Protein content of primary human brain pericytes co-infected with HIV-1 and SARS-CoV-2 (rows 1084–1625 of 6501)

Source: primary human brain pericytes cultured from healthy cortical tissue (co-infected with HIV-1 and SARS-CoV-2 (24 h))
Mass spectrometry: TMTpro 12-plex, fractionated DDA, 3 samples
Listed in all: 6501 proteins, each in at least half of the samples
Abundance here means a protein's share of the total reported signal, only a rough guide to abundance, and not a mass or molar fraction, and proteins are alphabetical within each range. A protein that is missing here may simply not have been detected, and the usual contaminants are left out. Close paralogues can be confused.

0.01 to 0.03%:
AAMDC (Mth938 domain-containing protein)
AASS (Alpha-aminoadipic semialdehyde synthase, mitochondrial)
ABCC3 (ATP-binding cassette sub-family C member 3)
ABCD3 (ATP-binding cassette sub-family D member 3)
ABCF1 (ATP-binding cassette sub-family F member 1)
ABHD14B (Putative protein-lysine deacylase ABHD14B)
ABLIM3 (Actin-binding LIM protein 3)
ACAA1 (3-ketoacyl-CoA thiolase, peroxisomal)
ACACA (Acetyl-CoA carboxylase 1)
ACADVL (Very long-chain specific acyl-CoA dehydrogenase, mitochondrial)
ACBD3 (Golgi resident protein GCP60)
ACOX1 (Peroxisomal acyl-coenzyme A oxidase 1)
ACSL5 (Long-chain-fatty-acid--CoA ligase 5)
ADAM9 (Disintegrin and metalloproteinase domain-containing protein 9)
ADD1 (Alpha-adducin)
ADH1B (All-trans-retinol dehydrogenase [NAD(+)] ADH1B)
ADK (Adenosine kinase)
ADSS2 (Adenylosuccinate synthetase isozyme 2)
AGFG1 (Arf-GAP domain and FG repeat-containing protein 1)
AGRN (Agrin)
AHSA1 (Activator of 90 kDa heat shock protein ATPase homolog 1)
AIFM1 (Apoptosis-inducing factor 1, mitochondrial)
AIMP2 (Aminoacyl tRNA synthase complex-interacting multifunctional protein 2)
AKR1B10 (Aldo-keto reductase family 1 member B10)
AKR7A2 (Aflatoxin B1 aldehyde reductase member 2)
AMPD2 (AMP deaminase 2)
ANP32E (Acidic leucine-rich nuclear phosphoprotein 32 family member E)
AP1G1 (AP-1 complex subunit gamma-1)
AP1M1 (AP-1 complex subunit mu-1)
AP2A2 (AP-2 complex subunit alpha-2)
AP3D1 (AP-3 complex subunit delta-1)
APLP2 (Amyloid beta precursor like protein 2)
APRT (Adenine phosphoribosyltransferase)
ARFGAP3 (ADP-ribosylation factor GTPase-activating protein 3)
ARGLU1 (Arginine and glutamate-rich protein 1)
ARHGAP17 (Rho GTPase-activating protein 17)
ARL3 (ADP-ribosylation factor-like protein 3)
ARPC1A (Actin-related protein 2/3 complex subunit 1A)
ARPC4 (Actin-related protein 2/3 complex subunit 4)
ARPC5L (Actin-related protein 2/3 complex subunit 5-like protein)
ASAH1 (Acid ceramidase)
ASCC3 (Activating signal cointegrator 1 complex subunit 3)
ATG3 (Ubiquitin-like-conjugating enzyme ATG3)
ATP13A1 (Endoplasmic reticulum transmembrane helix translocase)
ATP1B1 (Sodium/potassium-transporting ATPase subunit beta-1)
ATP2B4 (Plasma membrane calcium-transporting ATPase 4)
ATP6V1C1 (V-type proton ATPase subunit C 1)
BAG2 (BAG family molecular chaperone regulator 2)
BAG3 (BAG family molecular chaperone regulator 3)
BCL2L13 (Bcl-2-like protein 13)
BLMH (Bleomycin hydrolase)
BLVRB (Flavin reductase (NADPH))
BOLA2 (BolA-like protein 2)
BTF3L4 (Transcription factor BTF3 homolog 4)
BUB3 (Mitotic checkpoint protein BUB3)
C1QBP (Complement component 1 Q subcomponent-binding protein, mitochondrial)
CACNA2D1 (Voltage-dependent calcium channel subunit alpha-2/delta-1)
CADM3 (Cell adhesion molecule 3)
CAMK2D (Calcium/calmodulin-dependent protein kinase type II subunit delta)
CAPZA1 (F-actin-capping protein subunit alpha-1)
CASP1 (Caspase-1)
CAV2 (Caveolin-2)
CBX1 (Chromobox protein homolog 1)
CBX5 (Chromobox protein homolog 5)
CCAR1 (Cell division cycle and apoptosis regulator protein 1)
CCDC6 (Coiled-coil domain-containing protein 6)
CD151 (CD151 antigen)
CD2AP (CD2-associated protein)
CD36 (Platelet glycoprotein 4)
CD47 (Leukocyte surface antigen CD47)
CDC42BPB (Serine/threonine-protein kinase MRCK beta)
CDV3 (Protein CDV3 homolog)
CHD4 (Chromodomain-helicase-DNA-binding protein 4)
CHERP (Calcium homeostasis endoplasmic reticulum protein)
CHMP2A (Charged multivesicular body protein 2a)
CHP1 (Calcineurin B homologous protein 1)
CIAPIN1 (Anamorsin)
CIRBP (Cold-inducible RNA-binding protein)
CLPX (ATP-dependent clpX-like chaperone, mitochondrial)
CLTB (Clathrin light chain B)
CMBL (Carboxymethylenebutenolidase homolog)
CMPK1 (UMP-CMP kinase)
CNOT1 (CCR4-NOT transcription complex subunit 1)
CNPY3 (Protein canopy homolog 3)
COL12A1 (Collagen alpha-1(XII) chain)
COL18A1 (Collagen alpha-1(XVIII) chain)
COL6A2 (Collagen alpha-2(VI) chain)
COL7A1 (Collagen alpha-1(VII) chain)
COMT (Catechol O-methyltransferase)
COPS2 (COP9 signalosome complex subunit 2)
COX7A2L (Cytochrome c oxidase subunit 7A2-like, mitochondrial)
COX7B (Cytochrome c oxidase subunit 7B, mitochondrial)
CPSF6 (Cleavage and polyadenylation specificity factor subunit 6)
CPSF7 (Cleavage and polyadenylation specificity factor subunit 7)
CPT1A (Carnitine O-palmitoyltransferase 1, liver isoform)
CPT2 (Carnitine O-palmitoyltransferase 2, mitochondrial)
CSRP1 (Cysteine and glycine-rich protein 1)
CSTF3 (Cleavage stimulation factor subunit 3)
CTNNB1 (Catenin beta-1)
CTNNBL1 (Beta-catenin-like protein 1)
CTPS1 (CTP synthase 1)
CTSZ (Cathepsin Z)
CWC15 (Spliceosome-associated protein CWC15 homolog)
CYB5A (Cytochrome b5)
CYB5R1 (NADH-cytochrome b5 reductase 1)
CYCS (Cytochrome c)
CZIB (CXXC motif containing zinc binding protein)
DAP3 (Small ribosomal subunit protein mS29)
DARS2 (Aspartate--tRNA ligase, mitochondrial)
DAZAP1 (DAZ-associated protein 1)
DBN1 (Drebrin)
DBT (Lipoamide acyltransferase component of branched-chain alpha-keto acid dehydrogenase complex, mitochondrial)
DCXR (L-xylulose reductase)
DDRGK1 (DDRGK domain-containing protein 1)
DDX23 (Probable ATP-dependent RNA helicase DDX23)
DDX24 (ATP-dependent RNA helicase DDX24)
DDX39B (Spliceosome RNA helicase DDX39B)
DDX42 (ATP-dependent RNA helicase DDX42)
DDX6 (Probable ATP-dependent RNA helicase DDX6)
DHRS7 (Dehydrogenase/reductase SDR family member 7)
DHRS9 (Dehydrogenase/reductase SDR family member 9)
DHX30 (ATP-dependent RNA helicase DHX30)
DLG1 (Disks large homolog 1)
DNAJA2 (DnaJ homolog subfamily A member 2)
DNAJC13 (DnaJ homolog subfamily C member 13)
DNAJC19 (Mitochondrial import inner membrane translocase subunit TIM14)
DNAJC3 (DnaJ homolog subfamily C member 3)
DNAJC9 (DnaJ homolog subfamily C member 9)
DRG1 (Developmentally-regulated GTP-binding protein 1)
DYNC1I2 (Cytoplasmic dynein 1 intermediate chain 2)
DYNC1LI1 (Cytoplasmic dynein 1 light intermediate chain 1)
ECE1 (Endothelin-converting enzyme 1)
ECI1 (Enoyl-CoA delta isomerase 1, mitochondrial)
EEF1E1 (Eukaryotic translation elongation factor 1 epsilon-1)
EGFR (Epidermal growth factor receptor)
EHD1 (EH domain-containing protein 1)
EIF2A (Eukaryotic translation initiation factor 2A)
EIF3D (Eukaryotic translation initiation factor 3 subunit D)
EIF3F (Eukaryotic translation initiation factor 3 subunit F)
EIF3H (Eukaryotic translation initiation factor 3 subunit H)
EIF3J (Eukaryotic translation initiation factor 3 subunit J)
EIF4A2 (Eukaryotic initiation factor 4A-II)
EMC1 (ER membrane protein complex subunit 1)
EML4 (Echinoderm microtubule-associated protein-like 4)
ENO2 (Gamma-enolase)
EPS15 (Epidermal growth factor receptor substrate 15)
ERGIC3 (Endoplasmic reticulum-Golgi intermediate compartment protein 3)
ERLIN1 (Erlin-1)
ERLIN2 (Erlin-2)
ESD (S-formylglutathione hydrolase)
ESYT2 (Extended synaptotagmin-2)
ETF1 (Eukaryotic peptide chain release factor subunit 1)
EWSR1 (RNA-binding protein EWS)
FAF2 (FAS-associated factor 2)
FAHD1 (Oxaloacetate tautomerase FAHD1, mitochondrial)
FAM3C (Protein FAM3C)
FAM98B (Protein FAM98B)
FARSA (Phenylalanine--tRNA ligase alpha subunit)
FAU (Ubiquitin-like FUBI-ribosomal protein eS30 fusion protein)
FBLIM1 (Filamin-binding LIM protein 1)
FBN1 (Fibrillin-1)
FDPS (Farnesyl pyrophosphate synthase)
FDX1 (Adrenodoxin, mitochondrial)
FECH (Ferrochelatase, mitochondrial)
FERMT2 (Fermitin family homolog 2)
FHL2 (Four and a half LIM domains protein 2)
FKBP15 (FK506-binding protein 15)
FKBP2 (Peptidyl-prolyl cis-trans isomerase FKBP2)
FKBP8 (Peptidyl-prolyl cis-trans isomerase FKBP8)
FTSJ3 (pre-rRNA 2'-O-ribose RNA methyltransferase FTSJ3)
FXR1 (RNA-binding protein FXR1)
G3BP2 (Ras GTPase-activating protein-binding protein 2)
GAR1 (H/ACA ribonucleoprotein complex subunit 1)
GATD3B (Glutamine amidotransferase-like class 1 domain-containing protein 3B, mitochondrial)
GCLM (Glutamate--cysteine ligase regulatory subunit)
GEMIN5 (Gem-associated protein 5)
GET3 (ATPase GET3)
GFM1 (Elongation factor G, mitochondrial)
GFPT1 (Glutamine--fructose-6-phosphate aminotransferase [isomerizing] 1)
GGH (Gamma-glutamyl hydrolase)
GIGYF2 (GRB10-interacting GYF protein 2)
GLIPR2 (Golgi-associated plant pathogenesis-related protein 1)
GLOD4 (Glyoxalase domain-containing protein 4)
GLRX5 (Glutaredoxin-related protein 5, mitochondrial)
GLS (Glutaminase kidney isoform, mitochondrial)
GM2A (Ganglioside GM2 activator)
GMFB (Glia maturation factor beta)
GNAI2 (Guanine nucleotide-binding protein G(i) subunit alpha-2)
GNAS (Guanine nucleotide-binding protein G(s) subunit alpha isoforms XLas)
GOLGA5 (Golgin subfamily A member 5)
GOPC (Golgi-associated PDZ and coiled-coil motif-containing protein)
GORASP2 (Golgi reassembly-stacking protein 2)
GOT1 (Aspartate aminotransferase, cytoplasmic)
GPS1 (COP9 signalosome complex subunit 1)
GRB2 (Growth factor receptor-bound protein 2)
GRPEL1 (GrpE protein homolog 1, mitochondrial)
GRSF1 (G-rich sequence factor 1)
GSN (Gelsolin)
GSPT1 (Eukaryotic peptide chain release factor GTP-binding subunit ERF3A)
GSTM3 (Glutathione S-transferase Mu 3)
GUSB (Beta-glucuronidase)
GYG1 (Glycogenin-1)
H1-0 (Histone H1.0)
H1-4 (Histone H1.4)
HACD3 (Very-long-chain (3R)-3-hydroxyacyl-CoA dehydratase 3)
HIBADH (3-hydroxyisobutyrate dehydrogenase, mitochondrial)
HLA-B (HLA class I histocompatibility antigen, B alpha chain)
HM13 (Signal peptide peptidase)
HMGB3 (High mobility group protein B3)
HMGN1 (Non-histone chromosomal protein HMG-14)
HMGN4 (High mobility group nucleosome-binding domain-containing protein 4)
HNRNPH2 (Heterogeneous nuclear ribonucleoprotein H2)
HNRNPUL1 (Heterogeneous nuclear ribonucleoprotein U-like protein 1)
HPRT1 (Hypoxanthine-guanine phosphoribosyltransferase)
HSD11B1 (11-beta-hydroxysteroid dehydrogenase 1)
HSD17B12 (Very-long-chain 3-oxoacyl-CoA reductase)
IL6ST (Interleukin-6 receptor subunit beta)
ILVBL (2-hydroxyacyl-CoA lyase 2)
IPO9 (Importin-9)
ISCU (Iron-sulfur cluster assembly enzyme ISCU)
ITGA2 (Integrin alpha-2)
ITGB4 (Integrin beta-4)
ITGB5 (Integrin beta-5)
ITSN1 (Intersectin-1)
IVD (Isovaleryl-CoA dehydrogenase, mitochondrial)
JPT2 (Jupiter microtubule associated homolog 2)
JUP (Junction plakoglobin)
KANK2 (KN motif and ankyrin repeat domain-containing protein 2)
KYAT3 (Kynurenine--oxoglutarate transaminase 3)
LACTB (Serine beta-lactamase-like protein LACTB, mitochondrial)
LACTB2 (Endoribonuclease LACTB2)
LAMB3 (Laminin subunit beta-3)
LEMD2 (LEM domain-containing protein 2)
LIMS1 (LIM and senescent cell antigen-like-containing domain protein 1)
LMO7 (LIM domain only protein 7)
LRRFIP1 (Leucine-rich repeat flightless-interacting protein 1)
LSS (Lanosterol synthase)
LUC7L2 (Putative RNA-binding protein Luc7-like 2)
LYAR (Cell growth-regulating nucleolar protein)
LYPLA2 (Acyl-protein thioesterase 2)
M6PR (Cation-dependent mannose-6-phosphate receptor)
MAGED2 (Melanoma-associated antigen D2)
MAP2 (Microtubule-associated protein 2)
MAP7D1 (MAP7 domain-containing protein 1)
MAPK1 (Mitogen-activated protein kinase 1)
MAVS (Mitochondrial antiviral-signaling protein)
MCMBP (Mini-chromosome maintenance complex-binding protein)
MFAP1 (Microfibrillar-associated protein 1)
MGST1 (Microsomal glutathione S-transferase 1)
MIA2 (Melanoma inhibitory activity protein 2)
MLEC (Malectin)
MMUT (Methylmalonyl-CoA mutase, mitochondrial)
MPHOSPH10 (U3 small nucleolar ribonucleoprotein protein MPP10)
MPRIP (Myosin phosphatase Rho-interacting protein)
MPST (3-mercaptopyruvate sulfurtransferase)
MPV17 (Mitochondrial inner membrane protein Mpv17)
MRPL1 (Large ribosomal subunit protein uL1m)
MRPL15 (Large ribosomal subunit protein uL15m)
MRPL17 (Large ribosomal subunit protein bL17m)
MRPL28 (Large ribosomal subunit protein bL28m)
MRPL39 (Large ribosomal subunit protein mL39)
MRPL40 (Large ribosomal subunit protein mL40)
MRPL45 (Large ribosomal subunit protein mL45)
MRPL58 (Large ribosomal subunit protein mL62)
MRPS22 (Small ribosomal subunit protein mS22)
MRPS27 (Small ribosomal subunit protein mS27)
MRPS28 (Small ribosomal subunit protein bS1m)
MRPS5 (Small ribosomal subunit protein uS5m)
MSH2 (DNA mismatch repair protein Msh2)
MT-CO2 (Cytochrome c oxidase subunit 2)
MTCH2 (Mitochondrial carrier homolog 2)
MTPN (Myotrophin)
MTREX (Exosome RNA helicase MTR4)
MYBBP1A (Myb-binding protein 1A)
MYO6 (Unconventional myosin-VI)
NACA (Nascent polypeptide-associated complex subunit alpha)
NAT10 (RNA cytidine acetyltransferase)
NCEH1 (Neutral cholesterol ester hydrolase 1)
NCKAP1 (Nck-associated protein 1)
NCSTN (Nicastrin)
NDRG1 (Protein NDRG1)
NDUFA10 (NADH dehydrogenase [ubiquinone] 1 alpha subcomplex subunit 10, mitochondrial)
NDUFA7 (NADH dehydrogenase [ubiquinone] 1 alpha subcomplex subunit 7)
NDUFA9 (NADH dehydrogenase [ubiquinone] 1 alpha subcomplex subunit 9, mitochondrial)
NDUFAF4 (NADH dehydrogenase [ubiquinone] 1 alpha subcomplex assembly factor 4)
NDUFB10 (NADH dehydrogenase [ubiquinone] 1 beta subcomplex subunit 10)
NDUFB3 (NADH dehydrogenase [ubiquinone] 1 beta subcomplex subunit 3)
NDUFB6 (NADH dehydrogenase [ubiquinone] 1 beta subcomplex subunit 6)
NDUFB9 (NADH dehydrogenase [ubiquinone] 1 beta subcomplex subunit 9)
NDUFS6 (NADH dehydrogenase [ubiquinone] iron-sulfur protein 6, mitochondrial)
NDUFS8 (NADH dehydrogenase [ubiquinone] iron-sulfur protein 8, mitochondrial)
NDUFV2 (NADH dehydrogenase [ubiquinone] flavoprotein 2, mitochondrial)
NECTIN2 (Nectin-2)
NEDD8 (Ubiquitin-like protein NEDD8)
NEK9 (Serine/threonine-protein kinase Nek9)
NEXN (Nexilin)
NFKB2 (Nuclear factor NF-kappa-B p100 subunit)
NID1 (Nidogen-1)
NIT2 (Omega-amidase NIT2)
NME3 (Nucleoside diphosphate kinase 3)
NOP2 (28S rRNA (cytosine(4447)-C(5))-methyltransferase)
NOP58 (Nucleolar protein 58)
NPLOC4 (Nuclear protein localization protein 4 homolog)
NRDC (Nardilysin)
NSDHL (Sterol-4-alpha-carboxylate 3-dehydrogenase, decarboxylating)
NSUN2 (RNA cytosine C(5)-methyltransferase NSUN2)
NT5C3A (Cytosolic 5'-nucleotidase 3A)
NUCB1 (Nucleobindin-1)
NUDT5 (ADP-sugar pyrophosphatase)
NUDT9 (ADP-ribose pyrophosphatase, mitochondrial)
NUP133 (Nuclear pore complex protein Nup133)
NUP155 (Nuclear pore complex protein Nup155)
NUP205 (Nuclear pore complex protein Nup205)
NUP214 (Nuclear pore complex protein Nup214)
NUP50 (Nuclear pore complex protein Nup50)
NUTF2 (Nuclear transport factor 2)
OTUB1 (Ubiquitin thioesterase OTUB1)
PABPN1 (Polyadenylate-binding protein 2)
PAFAH1B1 (Platelet-activating factor acetylhydrolase IB subunit beta)
PAIP1 (Polyadenylate-binding protein-interacting protein 1)
PAK2 (Serine/threonine-protein kinase PAK 2)
PALLD (Palladin)
PARVA (Alpha-parvin)
PBDC1 (Protein PBDC1)
PBXIP1 (Pre-B-cell leukemia transcription factor-interacting protein 1)
PCCA (Propionyl-CoA carboxylase alpha chain, mitochondrial)
PCM1 (Pericentriolar material 1 protein)
PCNP (PEST proteolytic signal-containing nuclear protein)
PCYOX1 (Prenylcysteine oxidase 1)
PDCD11 (Protein RRP5 homolog)
PDCD4 (Programmed cell death protein 4)
PDCD6 (Programmed cell death protein 6)
PDHB (Pyruvate dehydrogenase E1 component subunit beta, mitochondrial)
PDLIM5 (PDZ and LIM domain protein 5)
PDLIM7 (PDZ and LIM domain protein 7)
PDXK (Pyridoxal kinase)
PEA15 (Astrocytic phosphoprotein PEA-15)
PEF1 (Peflin)
PEPD (Xaa-Pro dipeptidase)
PES1 (Pescadillo homolog)
PFAS (Phosphoribosylformylglycinamidine synthase)
PFDN2 (Prefoldin subunit 2)
PFN2 (Profilin-2)
PGLS (6-phosphogluconolactonase)
PGM3 (Phosphoacetylglucosamine mutase)
PHLDB1 (Pleckstrin homology-like domain family B member 1)
PHPT1 (14 kDa phosphohistidine phosphatase)
PICALM (Phosphatidylinositol-binding clathrin assembly protein)
PLAA (Phospholipase A-2-activating protein)
PLPBP (Pyridoxal phosphate homeostasis protein)
PMPCA (Mitochondrial-processing peptidase subunit alpha)
PMPCB (Mitochondrial-processing peptidase subunit beta)
POFUT1 (GDP-fucose protein O-fucosyltransferase 1)
POLR2B (DNA-directed RNA polymerase II subunit RPB2)
PPFIBP1 (Liprin-beta-1)
PPID (Peptidyl-prolyl cis-trans isomerase D)
PPIG (Peptidyl-prolyl cis-trans isomerase G)
PPP2R2A (Serine/threonine-protein phosphatase 2A 55 kDa regulatory subunit B alpha isoform)
PPP3CA (Protein phosphatase 3 catalytic subunit alpha)
PRKAR2A (cAMP-dependent protein kinase type II-alpha regulatory subunit)
PRKCA (Protein kinase C alpha type)
PRMT5 (Protein arginine N-methyltransferase 5)
PRRC2A (Protein PRRC2A)
PSAT1 (Phosphoserine aminotransferase)
PSMB4 (Proteasome subunit beta type-4)
PSMB8 (Proteasome subunit beta type-8)
PSMB9 (Proteasome subunit beta type-9)
PSMD8 (26S proteasome non-ATPase regulatory subunit 8)
PTCD3 (Small ribosomal subunit protein mS39)
PTGES2 (Prostaglandin E synthase 2)
PTGFRN (Prostaglandin F2 receptor negative regulator)
PTMA (Prothymosin alpha)
PTPN1 (Tyrosine-protein phosphatase non-receptor type 1)
PTPN11 (Tyrosine-protein phosphatase non-receptor type 11)
PXN (Paxillin)
QKI (KH domain-containing RNA-binding protein QKI)
RAB18 (Ras-related protein Rab-18)
RAB3GAP1 (Rab3 GTPase-activating protein catalytic subunit)
RAC1 (Ras-related C3 botulinum toxin substrate 1)
RAD23A (UV excision repair protein RAD23 homolog A)
RBBP7 (Histone-binding protein RBBP7)
RBM10 (RNA-binding protein 10)
RBM12 (RNA-binding protein 12)
RBM14 (RNA-binding protein 14)
RBM26 (RNA-binding protein 26)
RBM27 (RNA-binding protein 27)
RBM3 (RNA-binding protein 3)
RBM39 (RNA-binding protein 39)
RCC1 (Regulator of chromosome condensation)
RCC2 (Protein RCC2)
RCN2 (Reticulocalbin-2)
REXO2 (Oligoribonuclease, mitochondrial)
RFC4 (Replication factor C subunit 4)
RHOG (Rho-related GTP-binding protein RhoG)
RMDN1 (Regulator of microtubule dynamics protein 1)
RNPEP (Aminopeptidase B)
RNPS1 (RNA-binding protein with serine-rich domain 1)
ROCK1 (Rho-associated protein kinase 1)
ROCK2 (Rho-associated protein kinase 2)
RPL22L1 (Ribosomal protein eL22-like)
RPL26 (Large ribosomal subunit protein uL24)
RPL36 (Large ribosomal subunit protein eL36)
RPL37A (Large ribosomal subunit protein eL43)
RPLP2 (Large ribosomal subunit protein P2)
RPRD1B (Regulation of nuclear pre-mRNA domain-containing protein 1B)
RPS15 (Small ribosomal subunit protein uS19)
RPS28 (Small ribosomal subunit protein eS28)
RRM1 (Ribonucleoside-diphosphate reductase large subunit)
RRP1 (Ribosomal RNA processing protein 1 homolog A)
RRP12 (RRP12-like protein)
RSU1 (Ras suppressor protein 1)
RTN1 (Reticulon-1)
RTN3 (Reticulon-3)
RUFY1 (RUN and FYVE domain-containing protein 1)
SACM1L (Phosphatidylinositol-3-phosphatase SAC1)
SAFB2 (Scaffold attachment factor B2)
SAMD9 (Sterile alpha motif domain-containing protein 9)
SAMM50 (Sorting and assembly machinery component 50 homolog)
SAR1A (Small COPII coat GTPase SAR1A)
SART3 (Spliceosome associated factor 3, U4/U6 recycling protein)
SCAMP1 (Secretory carrier-associated membrane protein 1)
SCAMP3 (Secretory carrier-associated membrane protein 3)
SCFD1 (Sec1 family domain-containing protein 1)
SCRIB (Protein scribble homolog)
SDF2 (Stromal cell-derived factor 2)
SEC11A (Signal peptidase complex catalytic subunit SEC11A)
SEC13 (Protein SEC13 homolog)
SEC16A (Protein transport protein Sec16A)
SEC24D (Protein transport protein Sec24D)
SEC62 (Translocation protein SEC62)
SEC63 (Translocation protein SEC63 homolog)
SEPTIN11 (Septin-11)
SERPINB1 (Leukocyte elastase inhibitor)
SERPINE1 (Plasminogen activator inhibitor 1)
SERPINE2 (Glia-derived nexin)
SFN (14-3-3 protein sigma)
SFXN3 (Sideroflexin-3)
SGTA (Small glutamine-rich tetratricopeptide repeat-containing protein alpha)
SH3BGRL (Adapter SH3BGRL)
SH3GLB1 (Endophilin-B1)
SKIC3 (Superkiller complex protein 3)
SLC16A3 (Monocarboxylate transporter 4)
SLC25A12 (Electrogenic aspartate/glutamate antiporter SLC25A12, mitochondrial)
SLC25A13 (Electrogenic aspartate/glutamate antiporter SLC25A13, mitochondrial)
SLC25A5 (ADP/ATP translocase 2)
SLC3A2 (Amino acid transporter heavy chain SLC3A2)
SLIRP (SRA stem-loop-interacting RNA-binding protein, mitochondrial)
SLTM (SAFB-like transcription modulator)
SMARCA5 (SWI/SNF-related matrix-associated actin-dependent regulator of chromatin subfamily A member 5)
SMARCC2 (SWI/SNF complex subunit SMARCC2)
SMC2 (Structural maintenance of chromosomes protein 2)
SMC4 (Structural maintenance of chromosomes protein 4)
SMCHD1 (Structural maintenance of chromosomes flexible hinge domain-containing protein 1)
SMS (Spermine synthase)
SNCA (Alpha-synuclein)
SNRPB2 (U2 small nuclear ribonucleoprotein B'')
SNRPC (U1 small nuclear ribonucleoprotein C)
SNU13 (NHP2-like protein 1)
SNX12 (Sorting nexin-12)
SNX5 (Sorting nexin-5)
SON (Protein SON)
SPAG9 (C-Jun-amino-terminal kinase-interacting protein 4)
SPARC (SPARC)
SQOR (Sulfide:quinone oxidoreductase, mitochondrial)
SRPRA (Signal recognition particle receptor subunit alpha)
SRPRB (Signal recognition particle receptor subunit beta)
SRRM1 (Serine/arginine repetitive matrix protein 1)
SRSF11 (Serine/arginine-rich splicing factor 11)
SRSF4 (Serine/arginine-rich splicing factor 4)
SRSF9 (Serine/arginine-rich splicing factor 9)
SSR4 (Translocon-associated protein subunit delta)
STAT2 (Signal transducer and activator of transcription 2)
STAT6 (Signal transducer and activator of transcription 6)
STAU1 (Double-stranded RNA-binding protein Staufen homolog 1)
STUB1 (E3 ubiquitin-protein ligase CHIP)
STX4 (Syntaxin-4)
STX7 (Syntaxin-7)
SUGT1 (Protein SGT1 homolog)
SUMF2 (Inactive C-alpha-formylglycine-generating enzyme 2)
SUN2 (SUN domain-containing protein 2)
SUPT6H (Transcription elongation factor SPT6)
SWAP70 (Switch-associated protein 70)
SYNE3 (Nesprin-3)
SYNJ2BP (Synaptojanin-2-binding protein)
SYNM (Synemin)
TACC1 (Transforming acidic coiled-coil-containing protein 1)
TAF15 (TATA-binding protein-associated factor 2N)
TAGLN (Transgelin)
TAPBP (Tapasin)
TBCB (Tubulin-folding cofactor B)
TBL1XR1 (F-box-like/WD repeat-containing protein TBL1XR1)
TBL2 (Transducin beta-like protein 2)
TES (Testin)
TGM2 (Protein-glutamine gamma-glutamyltransferase 2)
THOP1 (Thimet oligopeptidase)
THUMPD1 (THUMP domain-containing protein 1)
TM9SF2 (Transmembrane 9 superfamily member 2)
TMED2 (Transmembrane emp24 domain-containing protein 2)
TMED5 (Transmembrane emp24 domain-containing protein 5)
TMED7 (Transmembrane emp24 domain-containing protein 7)
TMEM109 (Voltage-gated monoatomic cation channel TMEM109)
TMEM214 (Transmembrane protein 214)
TMF1 (TATA element modulatory factor)
TMPO (Lamina-associated polypeptide 2, isoform alpha)
TNPO1 (Transportin-1)
TOMM20 (Mitochondrial import receptor subunit TOM20 homolog)
TOP2B (DNA topoisomerase 2-beta)
TPP1 (Tripeptidyl-peptidase 1)
TRIM16 (Tripartite motif-containing protein 16)
TRIM21 (E3 ubiquitin-protein ligase TRIM21)
TRIP10 (Cdc42-interacting protein 4)
TRMT10C (tRNA methyltransferase 10 homolog C)
TRNT1 (CCA tRNA nucleotidyltransferase 1, mitochondrial)
TSFM (Elongation factor Ts, mitochondrial)
TTC1 (Tetratricopeptide repeat protein 1)
TTLL12 (Tubulin--tyrosine ligase-like protein 12)
TUBA4A (Tubulin alpha-4A chain)
TWF2 (Twinfilin-2)
TXNDC12 (Thioredoxin domain-containing protein 12)
TXNL1 (Thioredoxin-like protein 1)
UAP1 (UDP-N-acetylhexosamine pyrophosphorylase)
UBA2 (SUMO-activating enzyme subunit 2)
UBE2H (Ubiquitin-conjugating enzyme E2 H)
UBE2I (SUMO-conjugating enzyme UBC9)
UBE2K (Ubiquitin-conjugating enzyme E2 K)
UBE2L3 (Ubiquitin-conjugating enzyme E2 L3)
UBE2V1 (Ubiquitin-conjugating enzyme E2 variant 1)
UBFD1 (Ubiquitin domain-containing protein UBFD1)
UCHL3 (Ubiquitin carboxyl-terminal hydrolase isozyme L3)
UQCC2 (Ubiquinol-cytochrome c reductase complex assembly factor 2)
UQCRQ (Cytochrome b-c1 complex subunit 8)
VASP (Vasodilator-stimulated phosphoprotein)
VTA1 (Vacuolar protein sorting-associated protein VTA1 homolog)
WASHC5 (WASH complex subunit 5)
WBP11 (WW domain-binding protein 11)
WNK1 (Serine/threonine-protein kinase WNK1)
XPNPEP1 (Xaa-Pro aminopeptidase 1)
YBX1 (Y-box-binding protein 1)
ZC3H14 (Zinc finger CCCH domain-containing protein 14)
ZC3H18 (Zinc finger CCCH domain-containing protein 18)
ZMAT2 (Zinc finger matrin-type protein 2)
ZNF638 (Zinc finger protein 638)